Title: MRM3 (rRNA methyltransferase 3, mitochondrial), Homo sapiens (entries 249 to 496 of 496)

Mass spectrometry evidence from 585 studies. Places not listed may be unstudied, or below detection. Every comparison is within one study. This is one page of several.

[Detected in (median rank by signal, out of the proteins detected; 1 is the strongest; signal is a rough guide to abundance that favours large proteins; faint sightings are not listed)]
iPSC-derived neurons — rank 3900 of 8200 (2 studies, 3100 to 4800)
colorectal adenoma — rank 3100 of 5200 (2 studies, 3100 to 3200)
NCI-H929 cells — rank 4000 of 8500 (1 study)
GSC456 glioblastoma stem cells — rank 3700 of 7000 (1 study)
gastric cancer cell lines — rank 3800 of 7500 (1 study)
tumor pericytes — rank 3300 of 5600 (1 study)
kidney — rank 3200 of 5400 (2 studies, 3100 to 3400)
colon goblet cells — rank 3600 of 6800 (1 study)
myocardium — rank 3400 of 6000 (1 study)
THP-1 macrophages — rank 3300 of 5600 (4 studies, 2800 to 4700)
urothelial cells — rank 3800 of 7500 (1 study)
urothelial cells (Homo sapiens with BK polyomavirus) — rank 3800 of 7500 (1 study)
RPE-1 cells — rank 3000 of 4600 (1 study)
143B cells — rank 3000 of 4500 (1 study)
iPSC-derived cardioids — rank 3000 of 4600 (1 study)
blood outgrowth endothelial cells — rank 4100 of 8300 (1 study)
JeKo-1 cells — rank 3400 of 5500 (1 study)
H460 cells — rank 3100 of 4800 (2 studies, 2000 to 4300)
granulosa cells — rank 3100 of 4600 (1 study)
Calu-3 cells (Homo sapiens with Severe acute respiratory syndrome coronavirus 2) — rank 3900 of 7500 (2 studies, 3700 to 4200)
HMy2.C1R cells — rank 4000 of 7700 (1 study)
SET-2 cells — rank 3500 of 5900 (1 study)
U2OS cells — rank 4100 of 8000 (5 studies, 3100 to 4900)
THP-1 cells (Homo sapiens with Semliki Forest virus) — rank 3200 of 4900 (1 study)
HUVEC — rank 4000 of 7500 (4 studies, 3000 to 4200)
adrenal gland — rank 3800 of 6900 (2 studies, 3000 to 4600)
SNU-423 cells — rank 3700 of 6600 (1 study)
kidney tubular epithelial cells — rank 4400 of 9200 (1 study)
U-937 cells — rank 3500 of 5800 (5 studies, 2000 to 4000)
cervical squamous cell carcinoma cells — rank 3700 of 6300 (1 study)
hepatocytes — rank 3300 of 5200 (2 studies, 3200 to 3500)
HAP1 cells — rank 3900 of 7100 (10 studies, middle half 3300 to 4000)
Flp-In 293 cells — rank 4100 of 7700 (1 study)
ARPE-19 cells — rank 4200 of 8300 (1 study)
left ventricle — rank 3700 of 6200 (3 studies, 3400 to 3900)
double-positive cells — rank 3600 of 5800 (1 study)
iPSC-derived neural cells — rank 4300 of 8300 (1 study)
dermal fibroblasts — rank 3700 of 6100 (2 studies)
OCI-AML5 cells — rank 3600 of 5900 (1 study)
transplanted colon organoids — rank 3900 of 6700 (1 study)
PANC-1 cells — rank 4200 of 7800 (3 studies, 3200 to 4300)
CD8+ CAR-T cells — rank 3800 of 6400 (1 study)
T24 cells — rank 4200 of 7700 (2 studies, 3800 to 4600)
KYSE-270 cells — rank 4300 of 8300 (1 study)
pancreatic neuroendocrine neoplasm — rank 4000 of 7000 (1 study)
liver endothelial cells — rank 4400 of 8400 (1 study)
microglia — rank 4100 of 7200 (1 study)
HCCLM3 cells — rank 3700 of 5800 (1 study)
LS1034 cells — rank 4300 of 7900 (1 study)
RS4;11 cells — rank 3700 of 5800 (1 study)
SK-OV-3 cells — rank 3400 of 4900 (1 study)
Caco-2 cells (Homo sapiens with Severe acute respiratory syndrome coronavirus 2) — rank 3500 of 5200 (3 studies, 2700 to 3900)
ovarian tumor — rank 4600 of 8900 (1 study)
PL-21 cells — rank 3700 of 5700 (1 study)
H4 cells — rank 3500 of 5100 (1 study)
trophectoderm-like cells — rank 4600 of 8600 (1 study)
osteoblasts — rank 4200 of 7100 (1 study)
iPSC-derived neuronal cells — rank 4300 of 7600 (1 study)
iPSC-derived cardiac cells — rank 4100 of 6800 (1 study)
DU145 cells — rank 3900 of 6200 (2 studies, 3800 to 4100)
dermal microvascular endothelial cells — rank 4100 of 6700 (2 studies, 3600 to 4500)
CD34+ hematopoietic stem/progenitor cells — rank 4200 of 7000 (1 study)
Ewing sarcoma xenograft tumors (Homo sapiens with Mus musculus) — rank 3700 of 5600 (1 study)
KM12C cells — rank 4100 of 6800 (1 study)
iPSC-derived endothelial cells — rank 4100 of 6700 (1 study)
MRC-5 cells (Homo sapiens with Simian adenovirus Y25 with Severe acute respiratory syndrome coronavirus 2) — rank 3800 of 5900 (1 study)
A549-hACE2 cells — rank 4100 of 6700 (1 study)
gingival fibroblasts (Homo sapiens with Human alphaherpesvirus 1) — rank 3600 of 5200 (1 study)
A549-hACE2 cells (Homo sapiens with Severe acute respiratory syndrome coronavirus 2) — rank 4100 of 6700 (1 study)
MM6 cells — rank 3900 of 5900 (1 study)
KG-1 cells — rank 3900 of 6000 (1 study)
OVCAR-3 cells — rank 4700 of 8700 (2 studies, 3900 to 5600)
neurons — rank 3900 of 5800 (1 study)
induced neurons — rank 4400 of 7600 (3 studies, 3400 to 5800)
astrocytes (Homo sapiens with Human immunodeficiency virus 1 with Severe acute respiratory syndrome coronavirus 2) — rank 3800 of 5600 (1 study)
ME-1 cells — rank 3900 of 5800 (1 study)
colorectal tumor — rank 4600 of 8000 (2 studies, 3700 to 5500)
THP-1 macrophages (Homo sapiens with Vaccinia virus) — rank 4300 of 7200 (1 study)
KM12SM cells — rank 4200 of 6700 (1 study)
cancer-associated fibroblasts — rank 4200 of 6700 (2 studies, 4100 to 4300)
EOL-1 cells — rank 3900 of 5900 (1 study)
endothelial colony forming cells — rank 4700 of 8300 (1 study)
MRC-5 cells — rank 4000 of 5900 (1 study)
astrocytes (Homo sapiens with Severe acute respiratory syndrome coronavirus 2) — rank 3900 of 5600 (1 study)
mesenchymal stem cells — rank 4300 of 6900 (2 studies, 4100 to 4500)
retinal pigment epithelium — rank 4400 of 7100 (1 study)
peripheral blood mononuclear cells — rank 4300 of 6600 (1 study)
A549-ACE2 cells (Homo sapiens with Severe acute respiratory syndrome-related coronavirus) — rank 4000 of 5700 (1 study)
peripheral blood leukemia cells — rank 4000 of 5800 (1 study)
enteroids — rank 4200 of 6300 (1 study)
liver spheroids — rank 4100 of 5900 (1 study)
foreskin fibroblasts — rank 4500 of 7200 (1 study)
Mono-Mac-6 cells — rank 4100 of 6000 (1 study)
brain — rank 4300 of 6300 (1 study)
mesangial cells — rank 4500 of 6800 (1 study)
jejunal enterocytes — rank 4200 of 6200 (1 study)
OCI-AML3 cells — rank 4200 of 6000 (1 study)
SW1990 cells — rank 4600 of 7000 (1 study)
TT cells — rank 4900 of 8100 (1 study)
jejunal enteroids — rank 4600 of 6700 (1 study)
iPSC-derived midbrain dopaminergic neurons — rank 4600 of 6800 (2 studies, 4400 to 4800)
K029A cells — rank 4600 of 6600 (1 study)
GAMG cells — rank 4900 of 7400 (1 study)
medulloblastoma — rank 5200 of 8200 (1 study)
iPSC-derived dopaminergic neurons — rank 5400 of 8800 (1 study)
medulloblastoma tumor — rank 5300 of 8300 (1 study)
D283 Med cells — rank 5600 of 9600 (1 study)
lung — rank 5800 of 9800 (2 studies, 5100 to 6500)
COR-L24 cells — rank 5700 of 8500 (1 study)
Merkel cell carcinoma xenograft tumor (Homo sapiens with Mus musculus) — rank 6700 of 11000 (1 study)

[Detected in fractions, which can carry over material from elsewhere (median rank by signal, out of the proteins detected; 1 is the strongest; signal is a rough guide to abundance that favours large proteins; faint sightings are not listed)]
K562 cells, mitochondria — rank 440 of 3100 (1 study)
HEK293 cells, polysome fractions 11-20 — rank 600 of 2300 (1 study)
HEK293T cells, mitochondria — rank 680 of 2800 (3 studies, 620 to 810)
PC-3 cells, membranes — rank 870 of 4600 (1 study)
HEK293 cells, mitochondria — rank 720 of 3100 (6 studies, 480 to 2000)
K562 cells, mitochondria soluble fraction — rank 610 of 2200 (1 study)
HEK293 cells, polysome fractions 9-10 — rank 780 of 2900 (1 study)
HEK293 cells, chromatin — rank 1300 of 4500 (1 study)

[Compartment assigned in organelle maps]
mitochondrion — U2OS cells, Flp-In 293 cells, MRC-5 cells, fibroblasts, liver, HEK293 cells, SGBS adipocytes, THP-1 cells, iNeurons, A549 cells

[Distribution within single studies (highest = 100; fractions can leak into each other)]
BT-549 cells 100, SK-BR-3 cells 79, HCC1937 cells 74, LCC2 cells 73, down to HCC70 cells 46
induced pluripotent stem cells 100, embryoid bodies 70, foreskin fibroblasts 30
embryonic stem cells 100, embryoid bodies 73, foreskin fibroblasts 56
embryonic stem cells 100, embryoid bodies 79, foreskin fibroblasts 57
SIG-M5 cells 100, SD-1 cells 80, OCI-AML2 cells 72, HL-60 cells 71, down to HEL92.1.7 cells 26
SK-MEL-3 cells 100, A375 cells 67, SH-4 cells 52, SK-MEL-1 cells 35, down to G-361 cells 29
MN-60 cells 100, A3 cells 80, Kasumi-10 cells 79, 697 cells 76, down to NALL-1 cells 37
SU.86.86 cells 100, KYSE-270 cells 42, TT cells 33, COR-L24 cells 22
HEK293T cells 100, CAL-33 cells 67, Jurkat cells 61, SK-N-AS cells 42
HLF cells 100, PH5CH hepatocytes 96, HuH-6 cells 82, Hep3B cells 79, down to SNU-182 cells 14
NCI-H1975 cells 100, BLM cells 94, MCF7 cells 80, Jurkat cells 72, down to A431 cells 33
MIA PaCa-2 cells 100, PANC-1 cells 29, SW1990 cells 25, AsPC-1 cells 16, down to HPAC cells 10
PH5CM-LTb1 cells 100, PH5CH-LTm cells 79, HLF cells 50, PH5CH cells 48, down to SNU-182 cells 7
NIH:OVCAR-3 cells 100, KURAMOCHI cells 99, ES-2 cells 90, IGROV1 cells 83, down to SK-OV-3 cells 40
fractions of HEK293T cells: whole 100, REEP5-positive ER membrane vesicles 40, microsomes 37
fractions of MDA-MB-231 cells: motile vesicles 100, blebbisomes 55, large extracellular vesicles 47, small extracellular vesicles 3

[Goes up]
NS1 G184R vs NS1 G184 virus (F103/M106 background) [human A549 cells]: 1.6× (n=6)
EBV infection (2 days) vs uninfected [primary B cells isolated from human peripheral blood and cultured]: 1.3× (n=3)
EBV infection (4 days) vs uninfected [primary B cells isolated from human peripheral blood and cultured]: 2× (n=3)
EBV infection (7 days) vs uninfected [primary B cells isolated from human peripheral blood and cultured]: 1.9× (n=3)
EBV infection (14 days) vs uninfected [primary B cells isolated from human peripheral blood and cultured]: 1.7× (n=3)
EBV infection (28 days) vs uninfected [primary B cells isolated from human peripheral blood and cultured]: 1.7× (n=3)
STM METTL3 inhibitor vs DMSO [cultured human cells]: 1.3× (n=4)
rosiglitazone vs solvent control [adipocytes differentiated in culture from stromal vascular fraction cells of human subcutaneous adipose tissue]: 5.6× (n=7)
hypoxia (1% O2, 1 week) vs normoxia (21% O2) [human HEK293 wild-type cells]: 1.8× (n=3)
MERS-CoV infection (24 h) vs mock [human Huh7 hepatoma cells]: 1.4× (n=3)
iPSC 201B7 vs parental dermal fibroblasts [human induced pluripotent stem cells 201B7 vs human dermal fibroblasts HDF1388 in culture]: 1.8× (n=3)
day 17 of differentiation vs day 0 iPSCs [human Ff-I01 iPSCs differentiated into hepatocyte-like cells in 2D culture]: 1.6× (n=2)
chronic BRAF-inhibitor resistant vs parental, both DMSO-treated [human K029A melanoma cells]: 1.4× (n=3)
transformed M1B26 cells vs MCF10A cells [FACS-sorted green-labelled human M1B26 cells (transformed MCF10A derivative) vs FACS-sorted red-labelled human MCF10A breast epithelial cells]: 1.6× (n=5)
E14 (1 µM, 18 h) vs DMSO [human MM.1S multiple myeloma cells]: 1.8× (n=4)
retinoic acid in 10% FBS for 6 days vs undifferentiated [human SH-SY5Y neuroblastoma cells]: 1.9× (n=3)
SW620 vs SW480 cells [human SW620 colorectal adenocarcinoma cells vs human SW480 colorectal adenocarcinoma cells]: 1.4× (n=3)
MVA infection (12 h) vs mock-infected (12 h) [PMA-differentiated human THP-1 macrophages]: 1.4× (n=2)
MVA infection with cytosine arabinoside (12 h) vs mock-infected (12 h) [PMA-differentiated human THP-1 macrophages]: 1.4× (n=2)
TBXT-inhibiting DARPin D4 vs control DARPin E3_5, both with non-targeting sgRNA [human UM-Chor1 chordoma cells expressing Cas9]: 1.9× (n=3)
TBXT-inhibiting DARPin D4 vs control DARPin E3_5, both with IGFBP3 knockout [human UM-Chor1 chordoma cells expressing Cas9]: 1.5× (n=3)
etoposide-resistant WERI-ETOR vs parental WERI-RB1 [human WERI-RB1 retinoblastoma cells]: 1.7× (n=5)

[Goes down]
PeS-9 (4 µM, 48 h) vs DMSO vehicle [human 22Rv1 prostate cancer cells]: 1.8× (n=3)
dBET6-resistant vs parental [human A1847 ovarian cancer cells]: 2.6× (n=4)
thalidomide-degrader-resistant vs parental [human A1847 ovarian cancer cells]: 2.5× (n=4)
STOML2 knockout vs wild type [mitochondria isolated from cultured human cells]: 1.6× (n=3)
FBL knockdown vs scrambled control, 48 h [cultured human cells]: 1.4× (n=3)
FBL knockdown vs scrambled control, 96 h [cultured human cells]: 1.4× (n=3)
embryoid bodies vs iPSCs [embryoid bodies differentiated from human hi12 iPSCs vs human hi12 induced pluripotent stem cells]: 1.5× (n=3)
embryoid body differentiation vs undifferentiated stem cells [embryoid bodies differentiated from human H9 embryonic stem cells vs human H9 embryonic stem cells]: 1.4× (n=3)
MFN2 knockout vs wild type [human HEK293 cells]: 1.6× (n=5)
COX6B1 knockout vs wild type [human HEK293 cells]: 2.4× (n=3)
doxycycline-induced AFG3L2 E408Q vs uninduced (DMSO) [human HEK cells with inducible His-tagged AFG3L2]: 1.6× (n=5)
MLN4924 vs DMSO in complete medium [human HEK293T cells]: 1.7× (n=4)
day 11 vs day 7 of culture [human hematopoietic stem cells cultured ex vivo]: quantified only in Day 7 (n=4)
miR-940 overexpression vs control pre-miR transfection [human HT-1080 fibrosarcoma cells]: 2.1× (n=4)
PSTK knockout vs wild type [human HT-1080 cells]: 1.9× (n=5)
PSTK knockout vs wild type, both treated with BSO [human HT-1080 cells]: 1.9× (n=5)
Zika virus infection vs mock, in empty-vector control cells [human Huh7.5 hepatoma cells transduced with lentivirus]: 2.2× (n=4)
serum starvation (0.01% FBS, 1 day) vs complete medium [proliferative early-passage human IMR90 lung fibroblasts]: 1.5× (n=3)
induced hepatocytes vs iPSCs, both control [induced hepatocytes differentiated from human iPSCs in culture vs human induced pluripotent stem cells]: 1.8× (n=5)
Ngn2-induced neurons (18 days) vs hiPSCs [human hiPSC-derived Ngn2-induced neurons vs human hiPSCs]: 2.2× (n=2)
day 1 vs day 0 of neuronal differentiation [H9 human embryonic stem cells differentiating into induced neurons by NGN2 induction]: 1.4× (n=2)
day 2 vs day 0 of neuronal differentiation [H9 human embryonic stem cells differentiating into induced neurons by NGN2 induction]: 1.4× (n=2)
day 4 vs day 0 of neuronal differentiation [H9 human embryonic stem cells differentiating into induced neurons by NGN2 induction]: 1.7× (n=2)
day 6 vs day 0 of neuronal differentiation [H9 human embryonic stem cells differentiating into induced neurons by NGN2 induction]: 1.9× (n=2); this study has 3 more such comparisons
9 days of differentiation vs undifferentiated iPSCs [human iPSC-derived NGN2-induced glial-free excitatory neurons (igNeurons) differentiated from iPSCs]: 2.9× (n=3)
day 40 neurons vs undifferentiated iPSCs [human iPSC-derived NGN2-induced glial-free excitatory neurons (igNeurons) differentiated from iPSCs]: 3.7× (n=3)
day 7 of neuronal induction vs undifferentiated iPSCs [human iPSC-derived cells carrying doxycycline-inducible NGN2, cultured feeder-free]: 2.2× (n=3)
day 14 of neuronal induction vs undifferentiated iPSCs [human iPSC-derived cells carrying doxycycline-inducible NGN2, cultured feeder-free]: 2.1× (n=3)
day 60 vs day 5 of maturation, cTnC D65A mutant [human iPSC-derived cardiomyocytes]: 3.8× (n=3)
day 17 of differentiation vs day 0 [human induced pluripotent stem cells differentiated into keratinocytes in culture]: 1.5× (n=5)
day 10 of neuronal differentiation vs undifferentiated iPSCs [human KOLF2.1J iPSCs differentiated into neurons in culture]: 1.7× (n=5)
day 14 of neuronal differentiation vs undifferentiated iPSCs [human KOLF2.1J iPSCs differentiated into neurons in culture]: 1.9× (n=5)
day 21 of neuronal differentiation vs undifferentiated iPSCs [human KOLF2.1J iPSCs differentiated into neurons in culture]: 2.1× (n=5)
day 28 of neuronal differentiation vs undifferentiated iPSCs [human KOLF2.1J iPSCs differentiated into neurons in culture]: 2.3× (n=5)
apical-out suspension culture vs Matrigel culture, both in differentiation medium for 6 days [human jejunal enteroids derived from adult stem cells]: 7.2× (n=4)
MALAT1 knockdown vs negative control [human LM3 hepatocellular carcinoma cells]: quantified only in control (n=3)
day 15 of differentiation vs day 0, wild type [human LUHMES cells differentiated towards neurons in culture]: 2.8× (n=3)
TGF-β1 (10 days) vs untreated [human MCF10A cells]: 1.4× (n=2)
long-term estrogen-deprived (LTED) vs parental, both serum-starved and unstimulated [human MCF7 breast cancer cells]: 1.7× (n=3)
long-term estrogen-deprived (LTED) cells in their own estrogen-free medium vs parental cells in normal medium [human MCF7 breast cancer cells]: 2.3× (n=3)
long-term estrogen deprivation vs parental regular medium [human MCF7 breast cancer cells]: 2× (n=3)
palbociclib (7 days) vs DMSO, in serum-containing medium [human MDA-MB-231 breast cancer cells]: 1.6× (n=2)
TR-57 (150 nM, 48 h) vs DMSO vehicle [human MDA-MB-231 triple-negative breast cancer cells]: 1.8× (n=11)
MDA-MB-231 triple-negative breast cancer cells vs non-tumorigenic MCF-10A cells [human MDA-MB-231 breast cancer cells vs human MCF-10A breast epithelial cells]: 1.9× (n=9)
PC3 prostate cancer cells vs benign RWPE-1 cells, both in MEM [human PC3 prostate cancer cells vs human RWPE-1 benign prostate epithelial cells]: 2.1× (n=3)
day 3 vs day 0 of neuronal induction, 2D culture [human ReNcell neural stem cells differentiated into neurons]: 1.4× (n=2)
day 8 vs day 0 of neuronal induction, 2D culture [human ReNcell neural stem cells differentiated into neurons]: 1.7× (n=2)
day 18 vs day 0 of neuronal induction, 2D culture [human ReNcell neural stem cells differentiated into neurons]: 1.7× (n=2)
palbociclib 6 days vs 2 days [human RPE1 cells arrested in G1 with palbociclib]: 1.4× (n=3)
differentiated vs undifferentiated, wild type [human SH-SY5Y neuroblastoma cells]: 1.6× (n=3)
aging vs control [human WI-38 fibroblast cells]: 2.6×

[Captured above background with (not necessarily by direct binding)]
p62 pull-down vs IgG control, untreated cells [anti-p62 immunoprecipitates from human A549 cells vs IgG control immunoprecipitates from human A549 cells]: 3.3× (n=4)
wild-type (0 h) CK1α pull-down vs CK1α knockout [anti-CK1α immunoprecipitates from human cultured cells]: 2× (n=4)
wild-type (2 h) CK1α pull-down vs CK1α knockout [anti-CK1α immunoprecipitates from human cultured cells]: 2.2× (n=4)
tcDNA TSB-C1 pull-down vs beads alone [streptavidin bead pull-downs from lysates of differentiated human KM571 muscle cells]: quantified only in tcDNA TSB-C1 (n=3)
ADAR1 p110 wild-type bait vs GFP control bait, no interferon [tagged-bait pull-downs from human Flp-In T-REx 293 cells]: quantified only in p110 WT untreated (n=3)
ADAR1 p150 wild-type bait vs GFP control bait, no interferon [tagged-bait pull-downs from human Flp-In T-REx 293 cells]: quantified only in p150 WT untreated (n=2)
ADAR1 p110 wild-type bait vs GFP control bait, interferon treated [tagged-bait pull-downs from human Flp-In T-REx 293 cells]: quantified only in p110 WT IFN (n=3)
ADAR1 p150 wild-type bait vs GFP control bait, interferon treated [tagged-bait pull-downs from human Flp-In T-REx 293 cells]: quantified only in p150 WT IFN (n=3)
wild-type FUBI-eS30-StHA pull-down vs HASt-GFP pull-down [StrepTactin pull-downs from human HEK293 Flp-In T-REx cells]: quantified only in FUBI-eS30 WT (n=3)
G73,74A FUBI-eS30-StHA pull-down vs HASt-GFP pull-down [StrepTactin pull-downs from human HEK293 Flp-In T-REx cells]: quantified only in G73,74A mutant (n=3)
G74V FUBI-eS30-StHA pull-down vs HASt-GFP pull-down [StrepTactin pull-downs from human HEK293 Flp-In T-REx cells]: quantified only in G74V mutant (n=3)
GTPBP8-BirA* vs mitochondrial targeting sequence-BirA* control [streptavidin pull-downs of biotinylated proteins from mitochondria of human HEK293 Flp-In T-REx cells expressing BirA* fusions]: 7.9× (n=3)
MTS-APEX2 labelling pull-down vs negative control [streptavidin pull-downs of biotin-labelled proteins from human HEK293 cells expressing mitochondrial matrix-targeted APEX2]: 44× (n=3)
TOP3A-BirA*-HA BioID vs COX8 presequence-BirA*-HA BioID [streptavidin BioID pull-downs from mitochondria isolated from human Flp-In T-REx 293 cells expressing TOP3A-BirA*-HA vs streptavidin BioID pull-downs from mitochondria isolated from human Flp-In T-REx 293 cells expressing COX8 presequence-BirA*-HA]: 16× (n=3)
K57A-Rlig1 pull-down vs bead control, unstressed cells [pull-downs with recombinant K57A-Rlig1 from lysates of human HEK293 Rlig1-knockout cells vs pull-downs with beads alone from lysates of human HEK293 Rlig1-knockout cells]: 4.3× (n=3)
anti-SSBP1 antibody vs control IgG [antibody-guided proximity-labeling pull-downs from human HEK293T cells]: 16× (n=3)
anti-TOMM20 antibody vs control IgG [antibody-guided proximity-labeling pull-downs from human HEK293T cells]: 10× (n=3)
H1.2 pull-down vs empty beads [Strep-Tactin pull-downs from human HEK293T cell lysate]: 24× (n=3)
H1.2 pull-down vs beads only [Strep-tag pull-downs from human HEK293T cell lysate with recombinant H1.2 bait vs Strep-tag pull-downs from human HEK293T cell lysate with no bait protein]: quantified only in H1.2 wild-type (n=3)
nucleosome pull-down vs empty beads [streptavidin-bead pull-downs from human HEK293T cell lysate]: 19× (n=3)
chromatosome (unmodified H1.2) pull-down vs empty beads [streptavidin-bead pull-downs from human HEK293T cell lysate]: 12× (n=3)
CEP70 CC1-2 fragment pull-down vs RAF1 control pull-down [anti-FLAG pull-downs from human HEK293T cells transfected with N-terminal Strep-Flag-tagged constructs]: 3.9× (n=6)
FLAG-SpCas9 wild type pull-down vs FLAG empty vector [anti-FLAG pull-downs from human HEK293T cells]: 4.3× (n=3)
FLAG-SpCas9 EAAE mutant pull-down vs FLAG empty vector [anti-FLAG pull-downs from human HEK293T cells]: 3.7× (n=2)
anti-TOPBP1 pull-down vs control IgG pull-down [anti-TOPBP1 or control IgG pull-downs from human HEK293TN cells]: quantified only in TOPBP1 IP (n=9)
NDP52 IP vs control IP, both irradiated [human Group 3 medulloblastoma cells]: quantified only in NDP52 IP irradiated (n=3)

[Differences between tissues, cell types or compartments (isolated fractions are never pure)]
nucleus vs cytosol, resting cells [Homo sapiens CD4+ T cells]: 3.5× higher (n=3)
fibroblasts vs iPSCs [Homo sapiens]: 3.3× lower (n=3)
foreskin fibroblasts vs H9 embryonic stem cells [Homo sapiens]: 1.8× lower (n=3)
foreskin fibroblasts vs HS980 embryonic stem cells [Homo sapiens]: 1.8× lower (n=3)
HCT116 vs HCT15 cells, both with BSA vehicle [Homo sapiens]: 1.9× higher (n=6)
microsomes vs cell lysate [human HEK293T cells expressing cleavable epitope-tagged REEP5]: 2.7× lower (n=3)
microsomes vs cell lysate [human HEK293T cells expressing cleavable epitope-tagged SEC61b]: 3.2× lower (n=3)
hepatic stellate cells vs hepatocytes [Homo sapiens]: 3.5× lower (n=3)
HepG2 cells vs PH5CH hepatocytes [Homo sapiens]: 1.5× lower (n=3)
HT-29 cells vs iPSCs [Homo sapiens]: 1.5× lower (n=3)
KURAMOCHI vs OVSAHO cells [Homo sapiens]: 1.7× higher (n=6)
KURAMOCHI vs CAOV3 cells [Homo sapiens]: 1.7× higher (n=6)
liver sinusoidal endothelial cells vs hepatocytes [Homo sapiens]: 6.4× lower (n=3)
MoVes vs small EVs [extracellular vesicles from human MDA-MB-231 breast cancer cells]: 32× higher (n=3)